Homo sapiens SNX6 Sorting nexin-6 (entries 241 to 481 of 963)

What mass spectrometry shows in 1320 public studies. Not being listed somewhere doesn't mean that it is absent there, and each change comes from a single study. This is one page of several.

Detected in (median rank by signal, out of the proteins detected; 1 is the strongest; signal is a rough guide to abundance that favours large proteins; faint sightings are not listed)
- right atrium; rank 1200 of 5200 (2 studies, 960 to 1400)
- T47D cells; rank 1100 of 4300 (8 studies, middle half 940 to 1700)
- middle temporal gyrus; rank 940 of 3200 (1 study)
- KGN cells; rank 1000 of 4100 (3 studies, 720 to 1400)
- coronary artery endothelial cells; rank 1000 of 3900 (4 studies, 780 to 1400)
- HAP1 cells; rank 1400 of 7000 (12 studies, middle half 1000 to 1700)
- ovarian tumor; rank 1400 of 7300 (3 studies, 1300 to 1500)
- urothelial cells; rank 1400 of 7500 (1 study)
- Burkitt lymphoma tumor; rank 1200 of 4900 (1 study)
- patient-derived glioblastoma cells; rank 1100 of 4100 (1 study)
- BE(2)-C cells; rank 1200 of 5400 (2 studies, 770 to 1700)
- 1BR3-hTERT cells; rank 1400 of 7400 (1 study)
- meningioma; rank 770 of 2100 (1 study)
- 293T cells (Homo sapiens with Severe acute respiratory syndrome coronavirus 2); rank 1400 of 7600 (1 study)
- bone marrow mesenchymal stromal cells; rank 1200 of 4800 (2 studies, 1100 to 1200)
- MIA PaCa-2 cells; rank 1200 of 5200 (12 studies, middle half 1000 to 1800)
- COR-L24 cells; rank 1500 of 8500 (1 study)
- mesenchymal stem cells; rank 1200 of 4800 (4 studies, 720 to 1400)
- epidermal keratinocytes; rank 840 of 2500 (2 studies, 720 to 950)
- SU.86.86 cells; rank 1500 of 7900 (1 study)
- peripheral blood leukocytes; rank 1100 of 4100 (1 study)
- Jurkat cells; rank 1300 of 6200 (17 studies, middle half 1200 to 1900)
- THP-1 cells (Homo sapiens with Mycobacterium marinum); rank 930 of 3100 (1 study)
- midbrain organoids; rank 1100 of 4400 (2 studies, 590 to 1600)
- UPMM2 cells; rank 920 of 3000 (1 study)
- pelvis; rank 1200 of 5400 (1 study)
- BT-20 cells; rank 1300 of 6000 (2 studies, 1200 to 1500)
- liver endothelial cells; rank 1600 of 8400 (1 study)
- iPSC-derived myoblasts; rank 1300 of 5700 (1 study)
- thoracic aorta; rank 1400 of 6800 (1 study)
- A549 cells (Homo sapiens with Influenza A virus); rank 1400 of 7100 (4 studies, 1000 to 1900)
- iPSC-derived cardiomyocytes; rank 1300 of 6000 (7 studies, 900 to 2700)
- kidney cortex; rank 1200 of 4600 (2 studies)
- 92-1 cells; rank 930 of 2900 (1 study)
- NT2-D1 cells; rank 1200 of 4800 (1 study)
- urothelial cells (Homo sapiens with BK polyomavirus); rank 1500 of 7500 (1 study)
- mural thrombus; rank 710 of 1700 (1 study)
- iPSC-derived midbrain progenitor cells; rank 1400 of 6700 (1 study)
- CD3+ T cells; rank 960 of 3100 (1 study)
- Hep3B2.1-7 cells; rank 1400 of 6600 (1 study)
- A-498 cells; rank 1500 of 7400 (1 study)
- monocytes; rank 930 of 2900 (4 studies, 560 to 1000)
- SEM cells; rank 1600 of 8100 (1 study)
- DAOY cells; rank 1300 of 5900 (2 studies, 1200 to 1500)
- dermal microvascular endothelial cells; rank 1400 of 6700 (2 studies, 820 to 2000)
- EBC-1 cells; rank 1200 of 5000 (2 studies, 970 to 1500)
- iPSC-derived neurons; rank 1400 of 6800 (6 studies, 1300 to 3000)
- RS4;11 cells; rank 1300 of 5800 (1 study)
- HFE145 cells; rank 850 of 2400 (1 study)
- NLF cells; rank 1000 of 3600 (1 study)
- regulatory T cells; rank 970 of 3100 (1 study)
- brain endothelial cells; rank 1600 of 8500 (1 study)
- trophectoderm-like cells; rank 1600 of 8600 (1 study)
- AML cells; rank 1300 of 5800 (4 studies, 920 to 1900)
- NCI-H2030 cells; rank 1300 of 5600 (2 studies)
- naive T cells; rank 1300 of 5400 (1 study)
- lung tumor; rank 1200 of 4700 (5 studies, 1100 to 1300)
- MFM223 and MDA-MB-231 cells; rank 1500 of 6900 (1 study)
- lung endothelial cells; rank 1600 of 8500 (1 study)
- iPSC-derived astrocytes; rank 1500 of 6800 (3 studies, 860 to 3300)
- NBL-S cells; rank 1100 of 3900 (1 study)
- AC16 cells (Homo sapiens with Severe acute respiratory syndrome coronavirus 2); rank 1200 of 4400 (1 study)
- MDA-MB-231-LM2 cells; rank 1300 of 5600 (1 study)
- sonicate fluid; rank 930 of 2700 (1 study)
- blood outgrowth endothelial cells; rank 1600 of 8300 (1 study)
- brain microvascular endothelial cells; rank 1200 of 4900 (5 studies, 1000 to 1400)
- meibomian gland carcinoma cells; rank 1100 of 3800 (1 study)
- myoblasts; rank 920 of 2700 (2 studies, 920 to 930)
- kidney endothelial cells; rank 1600 of 8500 (1 study)
- KCNR cells; rank 1700 of 8700 (1 study)
- Caco-2 cells; rank 1300 of 4900 (6 studies, 400 to 2500)
- stem cell-derived cerebral organoids; rank 1300 of 5600 (1 study)
- olfactory neuroepithelial cells; rank 970 of 2900 (1 study)
- lung; rank 1000 of 3100 (11 studies, middle half 700 to 1200)
- embryonic stem cells; rank 1500 of 7200 (5 studies, 1100 to 2400)
- left atrium; rank 1300 of 5300 (1 study)
- SK-OV-3 cells; rank 1200 of 4400 (4 studies, 970 to 2500)
- LS180 cells; rank 1900 of 11000 (1 study)
- SKOV3-IP1 cells; rank 1400 of 6300 (1 study)
- Flp-In 293 cells; rank 1600 of 7700 (1 study)
- neuroblastoma cells; rank 1100 of 3800 (1 study)
- CA1 region of hippocampus; rank 1300 of 5300 (1 study)
- SW620 cells; rank 1500 of 6500 (5 studies, 1200 to 1700)
- bone marrow mesenchymal progenitor cells; rank 1100 of 3500 (1 study)
- conventional CD4+ T cells; rank 1000 of 3000 (1 study)
- testis; rank 1100 of 3900 (2 studies, 970 to 1300)
- bone marrow leukemic blasts; rank 860 of 2200 (1 study)
- Calu-3 cells (Homo sapiens with Severe acute respiratory syndrome coronavirus 2); rank 1600 of 7400 (4 studies, 1100 to 2300)
- cholangiocytes; rank 1600 of 7500 (1 study)
- MDA-MB-231 cells; rank 1300 of 4600 (36 studies, middle half 1000 to 1700)
- foreskin fibroblasts; rank 1000 of 3000 (3 studies, 280 to 1700)
- lentoid bodies; rank 1700 of 8700 (1 study)
- U-87 MG cells; rank 1300 of 5200 (4 studies, 1100 to 1500)
- GSC456 glioblastoma stem cells; rank 1600 of 7000 (1 study)
- RC-K8 cells; rank 1700 of 7800 (1 study)
- cultured cancer cells; rank 1700 of 8300 (1 study)
- BT-474 cells; rank 1400 of 5800 (4 studies, 550 to 1600)
- Merkel cell carcinoma xenograft tumor (Homo sapiens with Mus musculus); rank 1900 of 11000 (1 study)
- SK-N-BE(2)-C cells; rank 1300 of 4700 (1 study)
- iPSC-derived cortical neurons; rank 1400 of 5500 (2 studies, 1200 to 1600)
- NCI-H929 cells; rank 1700 of 8500 (1 study)
- QH cells; rank 1100 of 3500 (1 study)
- HPNE cells; rank 1300 of 4900 (1 study)
- neural stem cells; rank 1700 of 8400 (2 studies, 1200 to 2300)
- cancer-associated fibroblasts; rank 1600 of 6700 (2 studies, 600 to 2500)
- gastric cancer cell lines; rank 1600 of 7500 (1 study)
- keratinocytes; rank 1200 of 4100 (6 studies, 850 to 1500)
- MCF-7 cells; rank 1300 of 4800 (28 studies, middle half 1100 to 1700)
- hippocampal graft (Homo sapiens with Mus musculus); rank 1700 of 7600 (1 study)
- metastatic pancreatic ductal adenocarcinoma tumor; rank 1600 of 7000 (1 study)
- A549 cells (Homo sapiens with Influenza B virus); rank 1400 of 5300 (1 study)
- iPSC-derived cardiac cells; rank 1600 of 6800 (1 study)
- internal thoracic artery endothelial cells; rank 1000 of 3000 (1 study)
- anterior lens capsule; rank 1400 of 5500 (1 study)
- colon; rank 1300 of 4400 (7 studies, 720 to 2200)
- prostate cancer organoids; rank 1600 of 7100 (1 study)
- LS1034 cells; rank 1700 of 7900 (1 study)
- macrophages; rank 1200 of 3600 (2 studies, 900 to 1400)
- high-grade glioma; rank 1300 of 4600 (1 study)
- Panc-1 cells; rank 1400 of 5600 (8 studies, middle half 1100 to 1600)
- JeKo-1 cells; rank 1400 of 5500 (1 study)
- OV81.2 cells; rank 1600 of 7200 (1 study)
- cartilage chondrocytes; rank 1100 of 3100 (1 study)
- perirhinal cortex; rank 1400 of 4900 (1 study)
- epidermis of skin equivalent; rank 1200 of 3700 (1 study)
- H226 cells; rank 1100 of 3100 (1 study)
- melanoma tumor; rank 1000 of 2700 (1 study)
- olfactory mucosa; rank 1100 of 3300 (1 study)
- myotubes; rank 990 of 2500 (3 studies, 840 to 1500)
- RD cells; rank 1700 of 7700 (2 studies, 1500 to 2000)
- SCaBER cells; rank 1400 of 5400 (1 study)
- articular chondrocytes; rank 1700 of 7200 (1 study)
- cytotrophoblast progenitor cells; rank 1100 of 2900 (1 study)
- adrenal medulla; rank 980 of 2400 (1 study)
- T cells; rank 1200 of 3700 (7 studies, 990 to 1700)
- SUM159PT cells; rank 1500 of 5600 (5 studies, 1400 to 1600)
- neutrophils; rank 1100 of 2900 (5 studies, 980 to 1700)
- glioblastoma tumor; rank 1100 of 3100 (1 study)
- esophagus; rank 1400 of 4600 (4 studies, 810 to 2200)
- urinary bladder; rank 1300 of 4600 (1 study)
- HCC1937 cells; rank 1300 of 4100 (1 study)
- subcutaneous adipose tissue; rank 1100 of 3100 (4 studies, 730 to 2500)
- MDA-MB-436 cells; rank 810 of 1600 (1 study)
- SW48 cells; rank 1200 of 3400 (1 study)
- Calu-3 cells; rank 1700 of 7400 (2 studies, 1700 to 1800)
- MO3.13 cells; rank 900 of 2000 (3 studies, 340 to 1100)
- SK-N-SH cells (Homo sapiens with Japanese encephalitis virus); rank 1100 of 3200 (1 study)
- melanoma; rank 1700 of 7300 (3 studies, 990 to 1700)
- umbilical vein endothelial cells; rank 1300 of 4100 (6 studies, 830 to 1800)
- medulloblastoma; rank 1800 of 7700 (2 studies, 1600 to 1900)
- bronchoalveolar lavage fluid; rank 1200 of 3200 (2 studies, 1100 to 1200)
- SK-N-SH cells (Homo sapiens with West Nile virus); rank 1100 of 3200 (1 study)
- vertebra bone marrow; rank 1500 of 5400 (1 study)
- femoral artery; rank 1200 of 3600 (1 study)
- hepatic stellate cells; rank 1600 of 6400 (1 study)
- head and neck squamous cell carcinoma tumor; rank 1900 of 9200 (1 study)
- OCI-AML5 cells; rank 1600 of 5900 (1 study)
- THP-1 cells; rank 1400 of 4600 (18 studies, middle half 1300 to 2000)
- CD4+ T cells; rank 1500 of 5200 (4 studies, 1100 to 4800)
- Mono-Mac-6 cells; rank 1600 of 6000 (1 study)
- MV4-11 cells; rank 1600 of 6300 (6 studies, 1300 to 2500)
- PSN1 cells; rank 1900 of 8900 (1 study)
- A549 cells (Homo sapiens with Severe acute respiratory syndrome coronavirus 2); rank 1300 of 4100 (4 studies, 580 to 1900)
- induced neurons; rank 1600 of 5900 (5 studies, 1300 to 2200)
- LGG275 astrocytoma cells; rank 1500 of 5300 (1 study)
- SU-DIPGXIII cells; rank 1000 of 2600 (1 study)
- LX-2 cells; rank 1800 of 7300 (2 studies, 1200 to 2300)
- 2-cell embryo; rank 1600 of 6100 (1 study)
- visceral adipose tissue; rank 980 of 2300 (3 studies, 880 to 1100)
- HCT116 cells; rank 1500 of 5400 (32 studies, middle half 1300 to 1900)
- PANC-1 and stellate cell co-culture; rank 970 of 2200 (1 study)
- bone marrow reticulocytes; rank 860 of 1700 (1 study)
- induced pluripotent stem cells; rank 1800 of 7300 (18 studies, middle half 1400 to 2300)
- WM-266-4 cells; rank 1000 of 2500 (1 study)
- Huh7 cells (Homo sapiens with Severe acute respiratory syndrome coronavirus 2); rank 1600 of 5900 (2 studies, 1100 to 2100)
- reticulocytes; rank 710 of 1200 (1 study)
- skull; rank 1300 of 4200 (2 studies, 1300 to 1400)
- BxPC-3 cells; rank 1200 of 3300 (3 studies, 1200 to 1300)
- platelets; rank 1200 of 3500 (5 studies, 1000 to 1700)
- Huh7 xenograft tumor (Homo sapiens with Mus musculus); rank 1400 of 4400 (1 study)
- lens; rank 650 of 980 (1 study)
- PC-3 and PC-3M cells; rank 1100 of 2600 (1 study)
- SGBS preadipocytes; rank 1100 of 2600 (1 study)
- hippocampus; rank 1400 of 4200 (3 studies, 820 to 1400)
- uterine fluid; rank 1000 of 2400 (1 study)
- peripheral blood leukemia cells; rank 1600 of 5600 (3 studies, 1400 to 1700)
- breast tumor; rank 1300 of 4100 (7 studies, 710 to 2900)
- CD4+ CAR-T cells; rank 1500 of 5100 (1 study)
- pancreatic islets; rank 1600 of 5800 (2 studies, 890 to 2300)
- glomerulus; rank 900 of 1900 (3 studies, 720 to 1100)
- HFF-1 cells; rank 1400 of 4700 (4 studies, 1100 to 1600)
- SK-N-BE(2) cells; rank 1700 of 6600 (2 studies, 1300 to 2200)
- HEK293 cells; rank 1600 of 6000 (46 studies, middle half 1300 to 2100)
- colon mucosa; rank 1300 of 3700 (4 studies, 1000 to 1700)
- LNCaP-abl cells; rank 910 of 1900 (1 study)
- iPSC-derived podocytes; rank 1200 of 3400 (1 study)
- LPS141 cells; rank 1700 of 6600 (1 study)
- ileum; rank 1300 of 3500 (1 study)
- MOLM-13 cells; rank 1800 of 7600 (2 studies, 1700 to 2000)
- VL-17A cells; rank 1700 of 6100 (1 study)
- glioma stem cells; rank 1800 of 7000 (3 studies, 1700 to 2000)
- choroid plexus organoids; rank 1700 of 6300 (1 study)
- MNT-1 cells; rank 1600 of 5800 (2 studies, 1400 to 1800)
- UPMM3 cells; rank 1200 of 3200 (1 study)
- 293T cells; rank 1600 of 5400 (2 studies, 1500 to 1700)
- T24 cells; rank 1400 of 4400 (4 studies, 810 to 2000)
- glomeruli; rank 1300 of 3800 (2 studies, 1000 to 1600)
- HFF-1 cells (Homo sapiens with Human betaherpesvirus 5); rank 1500 of 5100 (1 study)
- bone marrow stromal stem cells; rank 1300 of 3700 (1 study)
- exocrine pancreas parenchyma; rank 1100 of 2500 (1 study)
- glioblastoma cells; rank 1500 of 5000 (6 studies, 380 to 2200)
- medulloblastoma tumor; rank 2000 of 8300 (1 study)
- Ramos cells; rank 1500 of 4500 (5 studies, 1300 to 1700)
- HCCLM3 cells; rank 1700 of 5800 (1 study)
- pancreatic tumor epithelium; rank 1200 of 3200 (1 study)
- iPSC-derived retinal pigment epithelium; rank 1900 of 7600 (1 study)
- myospheres; rank 1100 of 2500 (1 study)
- AGS cells; rank 1600 of 5300 (3 studies, 1400 to 2200)
- SK-N-SH cells; rank 1200 of 3300 (1 study)
- CFPAC-1 cells; rank 1000 of 2200 (2 studies, 940 to 1100)
- C-28/I2 cells; rank 1300 of 3800 (1 study)
- PL45 cells; rank 1100 of 2500 (1 study)
- SK-MEL-239 cells; rank 1500 of 4700 (1 study)
- HFF-1 cells (Homo sapiens with Monkeypox virus); rank 1200 of 3000 (1 study)
- jejunal enterocytes; rank 1700 of 6200 (1 study)
- HEK293T cells; rank 1600 of 5300 (45 studies, middle half 1100 to 2000)
- OCI-AML2 cells; rank 1600 of 5200 (2 studies, 1300 to 1900)
- white matter; rank 1200 of 3100 (4 studies, 650 to 1900)
- skin; rank 1300 of 3400 (10 studies, middle half 1100 to 1600)
- KM12 cells; rank 1600 of 5500 (2 studies, 460 to 2800)
- dorsolateral prefrontal cortex; rank 1200 of 2800 (1 study)
- astrocytes (Homo sapiens with Severe acute respiratory syndrome coronavirus 2); rank 1600 of 5600 (1 study)
- upper respiratory tract swabs (Homo sapiens with Severe acute respiratory syndrome coronavirus 2); rank 770 of 1200 (1 study)
- HT-29 cells; rank 2000 of 8300 (4 studies, 1200 to 3500)
- NCI-H1975 cells; rank 1600 of 5500 (2 studies, 1600 to 1700)
- OCI-Ly1 cells; rank 2000 of 7900 (1 study)
- intrahepatic cholangiocarcinoma cell lines; rank 1100 of 2700 (1 study)
- adipocytes; rank 1400 of 3700 (2 studies, 860 to 1900)
- OVCAR-3 cells; rank 2100 of 8700 (2 studies, 1500 to 2600)
- U937 cells; rank 1600 of 5400 (6 studies, 1100 to 2700)
- ML-2 cells; rank 1700 of 5800 (1 study)